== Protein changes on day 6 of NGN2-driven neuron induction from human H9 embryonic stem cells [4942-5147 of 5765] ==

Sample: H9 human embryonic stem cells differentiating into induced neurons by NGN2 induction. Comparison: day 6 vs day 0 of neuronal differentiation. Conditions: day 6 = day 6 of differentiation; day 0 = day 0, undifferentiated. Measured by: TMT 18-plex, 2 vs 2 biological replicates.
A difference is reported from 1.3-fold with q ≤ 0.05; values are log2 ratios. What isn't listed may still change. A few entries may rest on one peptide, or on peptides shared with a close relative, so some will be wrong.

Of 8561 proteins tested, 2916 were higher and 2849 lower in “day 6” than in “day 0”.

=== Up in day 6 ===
symbol	accession	protein_name	log2_fold_change
MTMR4	Q9NYA4	Phosphatidylinositol-3,5-bisphosphate 3-phosphatase MTMR4	+0.5
MOSPD2	Q8NHP6	Motile sperm domain-containing protein 2	+0.5
NT5C	Q8TCD5	5'(3')-deoxyribonucleotidase, cytosolic type	+0.5
SNCA	P37840	Alpha-synuclein	+0.5
RAD51B	O15315	DNA repair protein RAD51 homolog 2	+0.5
NMT2	O60551	Glycylpeptide N-tetradecanoyltransferase 2	+0.5
IRF2BP1	Q8IU81	Interferon regulatory factor 2-binding protein 1	+0.5
SEPTIN7	Q16181	Septin-7	+0.5
GYG1	P46976	Glycogenin-1	+0.5
ATP6V1E1	P36543	V-type proton ATPase subunit E 1	+0.5
RPA1	P27694	Replication protein A 70 kDa DNA-binding subunit	+0.5
NIPSNAP1	Q9BPW8	Protein NipSnap homolog 1	+0.5
PSMF1	Q92530	Proteasome inhibitor PI31 subunit	+0.5
KLHL15	Q96M94	Kelch-like protein 15	+0.5
FABP3	P05413	Fatty acid-binding protein, heart	+0.5
HSPA2	P54652	Heat shock-related 70 kDa protein 2	+0.5
ERP44	Q9BS26	Endoplasmic reticulum resident protein 44	+0.5
AP4E1	Q9UPM8	AP-4 complex subunit epsilon-1	+0.5
KPTN	Q9Y664	KICSTOR complex protein kaptin	+0.5
GFRA1	P56159	GDNF family receptor alpha-1	+0.5
PPP4R3B	Q5MIZ7	Serine/threonine-protein phosphatase 4 regulatory subunit 3B	+0.5
TACO1	Q9BSH4	Translational activator of cytochrome c oxidase 1	+0.5
BGN	P21810	Biglycan	+0.5
ATXN3	P54252	Ataxin-3	+0.5
CYP2U1	Q7Z449	Cytochrome P450 2U1	+0.5
MED22	Q15528	Mediator of RNA polymerase II transcription subunit 22	+0.5
BLOC1S2	Q6QNY1	Biogenesis of lysosome-related organelles complex 1 subunit 2	+0.5
SYNRG	Q9UMZ2	Synergin gamma	+0.5
EXOC4	Q96A65	Exocyst complex component 4	+0.5
CCDC91	Q7Z6B0	Coiled-coil domain-containing protein 91	+0.5
PSME2	Q9UL46	Proteasome activator complex subunit 2	+0.5
RABGEF1	Q9UJ41	Rab5 GDP/GTP exchange factor	+0.5
PPP1R2	P41236	Protein phosphatase inhibitor 2	+0.5
DIS3	Q9Y2L1	Exosome complex exonuclease RRP44	+0.5
GPD2	P43304	Glycerol-3-phosphate dehydrogenase, mitochondrial	+0.5
XPO6	Q96QU8	Exportin-6	+0.5
NACAD	O15069	NAC-alpha domain-containing protein 1	+0.5
STX18	Q9P2W9	Syntaxin-18	+0.5
CHD9	Q3L8U1	Chromodomain-helicase-DNA-binding protein 9	+0.5
ACAT1	P24752	Acetyl-CoA acetyltransferase, mitochondrial	+0.5
ZNF574	Q6ZN55	Zinc finger protein 574	+0.5
SLC25A30	Q5SVS4	Kidney mitochondrial carrier protein 1	+0.5
CEP120	Q8N960	Centrosomal protein of 120 kDa	+0.5
ETNK1	Q9HBU6	Ethanolamine kinase 1	+0.5
POGLUT3	Q7Z4H8	Protein O-glucosyltransferase 3	+0.5
TXNDC16	Q9P2K2	Thioredoxin domain-containing protein 16	+0.5
TPGS1	Q6ZTW0	Tubulin polyglutamylase complex subunit 1	+0.5
ANKRD50	Q9ULJ7	Ankyrin repeat domain-containing protein 50	+0.5
MEX3A	A1L020	RNA-binding protein MEX3A	+0.5
SEC22B	O75396	Vesicle-trafficking protein SEC22b	+0.5
FLOT2	Q14254	Flotillin-2	+0.5
ARL6IP6	Q8N6S5	ADP-ribosylation factor-like protein 6-interacting protein 6	+0.5
SMAD1	Q15797	Mothers against decapentaplegic homolog 1	+0.5
TNPO2	O14787	Transportin-2	+0.5
CIC	Q96RK0	Protein capicua homolog	+0.5
STAMBPL1	Q96FJ0	AMSH-like protease	+0.5
GNE	Q9Y223	Bifunctional UDP-N-acetylglucosamine 2-epimerase/N-acetylmannosamine kinase	+0.5
SFXN2	Q96NB2	Sideroflexin-2	+0.5
TMEM165	Q9HC07	Putative divalent cation/proton antiporter TMEM165	+0.5
GLI3	P10071	Transcriptional activator GLI3	+0.5
PRDM11	A0A087WWZ6	Isoform of Q9NQV5, PR domain-containing protein 11	+0.5
ESCO2	Q56NI9	N-acetyltransferase ESCO2	+0.5
STARD3NL	O95772	STARD3 N-terminal-like protein	+0.5
RETSAT	Q6NUM9	All-trans-retinol 13,14-reductase	+0.5
EIF4ENIF1	Q9NRA8	Eukaryotic translation initiation factor 4E transporter	+0.5
HELQ	Q8TDG4	Helicase POLQ-like	+0.5
KSR1	Q8IVT5	Kinase suppressor of Ras 1	+0.5
KDM5C	P41229	Lysine-specific demethylase 5C	+0.5
DYNC1I2	Q13409	Cytoplasmic dynein 1 intermediate chain 2	+0.5
SH2B2	O14492	SH2B adapter protein 2	+0.5
GBF1	Q92538	Golgi-specific brefeldin A-resistance guanine nucleotide exchange factor 1	+0.5
GLO1	Q04760	Lactoylglutathione lyase	+0.5
PKP4	Q99569	Plakophilin-4	+0.5
RAP2A	P10114	Ras-related protein Rap-2a	+0.5
HEBP2	Q9Y5Z4	Heme-binding protein 2	+0.5
TPP1	O14773	Tripeptidyl-peptidase 1	+0.5
NCR3LG1	Q68D85	Natural cytotoxicity triggering receptor 3 ligand 1	+0.5
CYLD	Q9NQC7	Ubiquitin carboxyl-terminal hydrolase CYLD	+0.5
PUM2	Q8TB72	Pumilio homolog 2	+0.5
CNOT6L	Q96LI5	CCR4-NOT transcription complex subunit 6-like	+0.5
BCL2L12	Q9HB09	Bcl-2-like protein 12	+0.5
IMPACT	Q9P2X3	Protein IMPACT	+0.5
NDST2	P52849	Bifunctional heparan sulfate N-deacetylase/N-sulfotransferase 2	+0.5
GLB1L2	Q8IW92	Beta-galactosidase-1-like protein 2	+0.5
KCTD6	Q8NC69	BTB/POZ domain-containing protein KCTD6	+0.5
GPR107	Q5VW38	Protein GPR107	+0.5
DDB2	Q92466	DNA damage-binding protein 2	+0.5
ABHD2	P08910	Monoacylglycerol lipase ABHD2	+0.5
TMEM43	Q9BTV4	Transmembrane protein 43	+0.5
SUPT7L	O94864	STAGA complex 65 subunit gamma	+0.5
ASPH	Q12797	Aspartyl/asparaginyl beta-hydroxylase	+0.5
WASL	O00401	Actin nucleation-promoting factor WASL	+0.5
PCDHB2	Q9Y5E7	Protocadherin beta-2	+0.5
RFX5	P48382	DNA-binding protein RFX5	+0.5
STON1	Q9Y6Q2	Stonin-1	+0.5
KRIT1	O00522	Krev interaction trapped protein 1	+0.5
MFF	Q9GZY8	Mitochondrial fission factor	+0.5
EXOC1	Q9NV70	Exocyst complex component 1	+0.5
FBXL3	Q9UKT7	F-box/LRR-repeat protein 3	+0.5
PPP2R1B	P30154	Serine/threonine-protein phosphatase 2A 65 kDa regulatory subunit A beta isoform	+0.5
ACSF3	Q4G176	Malonate--CoA ligase ACSF3, mitochondrial	+0.5
EBAG9	O00559	Receptor-binding cancer antigen expressed on SiSo cells	+0.5
MTMR6	Q9Y217	Phosphatidylinositol-3,5-bisphosphate 3-phosphatase MTMR6	+0.5

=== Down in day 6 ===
gene	protein_id	description	log2_fold_change
SHMT2	P34897	Serine hydroxymethyltransferase, mitochondrial	-0.5
AAK1	Q2M2I8	AP2-associated protein kinase 1	-0.5
EIF3L	Q9Y262	Eukaryotic translation initiation factor 3 subunit L	-0.5
SUZ12	Q15022	Polycomb protein SUZ12	-0.5
XPO5	Q9HAV4	Exportin-5	-0.5
SSBP1	Q04837	Single-stranded DNA-binding protein, mitochondrial	-0.5
MTERF4	Q7Z6M4	Transcription termination factor 4, mitochondrial	-0.5
RBM34	P42696	RNA-binding protein 34	-0.5
FARSA	Q9Y285	Phenylalanine--tRNA ligase alpha subunit	-0.5
CCDC25	Q86WR0	Coiled-coil domain-containing protein 25	-0.5
CDC40	O60508	Pre-mRNA-processing factor 17	-0.5
PCF11	O94913	Pre-mRNA cleavage complex 2 protein Pcf11	-0.5
ADH5	P11766	Alcohol dehydrogenase class-3	-0.5
ATAD2	Q6PL18	ATPase family AAA domain-containing protein 2	-0.5
NME7	Q9Y5B8	Nucleoside diphosphate kinase homolog 7	-0.5
CENPS	Q8N2Z9	Centromere protein S	-0.5
PDCL3	Q9H2J4	Phosducin-like protein 3	-0.5
DNTTIP1	Q9H147	Deoxynucleotidyltransferase terminal-interacting protein 1	-0.5
FIRRM	Q9NSG2	FIGNL1-interacting regulator of recombination and mitosis	-0.5
FOXRED1	Q96CU9	FAD-dependent oxidoreductase domain-containing protein 1	-0.5
NSDHL	Q15738	Sterol-4-alpha-carboxylate 3-dehydrogenase, decarboxylating	-0.5
NUP54	Q7Z3B4	Nucleoporin p54	-0.5
EMC1	Q8N766	ER membrane protein complex subunit 1	-0.5
GTPBP4	Q9BZE4	GTP-binding protein 4	-0.5
CHMP7	Q8WUX9	Charged multivesicular body protein 7	-0.5
FAM135A	Q9P2D6	Protein FAM135A	-0.5
PREX2	Q70Z35	Phosphatidylinositol 3,4,5-trisphosphate-dependent Rac exchanger 2 protein	-0.5
PSMA2	P25787	Proteasome subunit alpha type-2	-0.5
FOXN3	O00409	Forkhead box protein N3	-0.5
SAP30BP	Q9UHR5	SAP30-binding protein	-0.5
REEP4	Q9H6H4	Receptor expression-enhancing protein 4	-0.5
ATP11C	Q8NB49	Phospholipid-transporting ATPase IG	-0.5
SYT1	P21579	Synaptotagmin-1	-0.5
RBM38	Q9H0Z9	RNA-binding protein 38	-0.5
TTC14	Q96N46	Tetratricopeptide repeat protein 14	-0.5
NCCRP1	Q6ZVX7	F-box only protein 50	-0.5
YAE1	Q9NRH1	Protein YAE1 homolog	-0.5
ANAPC7	Q9UJX3	Anaphase-promoting complex subunit 7	-0.5
TTI2	Q6NXR4	TELO2-interacting protein 2	-0.5
TOR1B	O14657	Torsin-1B	-0.5
SMYD5	Q6GMV2	Protein-lysine N-trimethyltransferase SMYD5	-0.5
TOPORS	Q9NS56	E3 ubiquitin-protein ligase Topors	-0.5
SLIRP	Q9GZT3	SRA stem-loop-interacting RNA-binding protein, mitochondrial	-0.5
MUL1	Q969V5	Mitochondrial ubiquitin ligase activator of NFKB 1	-0.5
ANKS1A	Q92625	Ankyrin repeat and SAM domain-containing protein 1A	-0.5
CAPN15	O75808	Calpain-15	-0.5
YWHAH	Q04917	14-3-3 protein eta	-0.5
ELOVL6	Q9H5J4	Very long chain fatty acid elongase 6	-0.5
LPCAT4	Q643R3	Lysophospholipid acyltransferase LPCAT4	-0.5
TRAP1	Q12931	Heat shock protein 75 kDa, mitochondrial	-0.5
ARPC5L	Q9BPX5	Actin-related protein 2/3 complex subunit 5-like protein	-0.5
RBMX	P38159	RNA-binding motif protein, X chromosome	-0.5
CCT4	P50991	T-complex protein 1 subunit delta	-0.5
SRP54	P61011	Signal recognition particle subunit SRP54	-0.5
PRDM10	Q9NQV6	PR domain zinc finger protein 10	-0.5
STXBP6	Q8NFX7	Syntaxin-binding protein 6	-0.5
DNAJB14	Q8TBM8	DnaJ homolog subfamily B member 14	-0.5
KPNA4	O00629	Importin subunit alpha-3	-0.5
ZMYM3	Q14202	Zinc finger MYM-type protein 3	-0.5
SUGT1	Q9Y2Z0	Protein SGT1 homolog	-0.5
FBXL18	Q96ME1	F-box/LRR-repeat protein 18	-0.5
PTCD3	Q96EY7	Small ribosomal subunit protein mS39	-0.5
LSS	P48449	Lanosterol synthase	-0.5
PHF8	Q9UPP1	Histone lysine demethylase PHF8	-0.5
MRPL54	Q6P161	Large ribosomal subunit protein mL54	-0.5
HINFP	Q9BQA5	Histone H4 transcription factor	-0.5
MTERF1	Q99551	Transcription termination factor 1, mitochondrial	-0.5
PET100	P0DJ07	Protein PET100 homolog, mitochondrial	-0.5
ZDHHC13	Q8IUH4	Palmitoyltransferase ZDHHC13	-0.5
COX5B	P10606	Cytochrome c oxidase subunit 5B, mitochondrial	-0.5
BCAM	P50895	Basal cell adhesion molecule	-0.5
MPHOSPH9	Q99550	M-phase phosphoprotein 9	-0.5
RNF41	Q9H4P4	E3 ubiquitin-protein ligase NRDP1	-0.5
MRPL11	Q9Y3B7	Large ribosomal subunit protein uL11m	-0.5
HNRNPM	P52272	Heterogeneous nuclear ribonucleoprotein M	-0.5
GOLPH3	Q9H4A6	Golgi phosphoprotein 3	-0.5
MRPL18	Q9H0U6	Large ribosomal subunit protein uL18m	-0.5
DPH1	Q9BZG8	2-(3-amino-3-carboxypropyl)histidine synthase subunit 1	-0.5
USO1	O60763	General vesicular transport factor p115	-0.5
RPS18	P62269	Small ribosomal subunit protein uS13	-0.5
AP1G1	O43747	AP-1 complex subunit gamma-1	-0.5
MAN1B1	Q9UKM7	Endoplasmic reticulum mannosyl-oligosaccharide 1,2-alpha-mannosidase	-0.5
C9orf78	Q9NZ63	Splicing factor C9orf78	-0.5
MRPL14	Q6P1L8	Large ribosomal subunit protein uL14m	-0.5
TRIM37	O94972	E3 ubiquitin-protein ligase TRIM37	-0.5
PRRC2A	P48634	Protein PRRC2A	-0.5
WDR55	Q9H6Y2	WD repeat-containing protein 55	-0.5
MRPS16	Q9Y3D3	Small ribosomal subunit protein bS16m	-0.5
NUP43	Q8NFH3	Nucleoporin Nup43	-0.5
DAGLB	Q8NCG7	Diacylglycerol lipase-beta	-0.5
NBEA	Q8NFP9	Neurobeachin	-0.5
TOP3A	Q13472	DNA topoisomerase 3-alpha	-0.5
RBM7	Q9Y580	RNA-binding protein 7	-0.5
ANO9	A1A5B4	Anoctamin-9	-0.5
SASH1	O94885	SAM and SH3 domain-containing protein 1	-0.5
UBE2D3	P61077	Ubiquitin-conjugating enzyme E2 D3	-0.5
HSD17B7	P56937	3-keto-steroid reductase/17-beta-hydroxysteroid dehydrogenase 7	-0.5
SNAPC3	Q92966	snRNA-activating protein complex subunit 3	-0.5
ATP13A1	Q9HD20	Endoplasmic reticulum transmembrane helix translocase	-0.5
B4GALT3	O60512	Beta-1,4-galactosyltransferase 3	-0.5
CFAP97	Q9P2B7	Cilia- and flagella-associated protein 97	-0.5
KAT2A	Q92830	Histone acetyltransferase KAT2A	-0.5
SCARB1	Q8WTV0	Scavenger receptor class B member 1	-0.5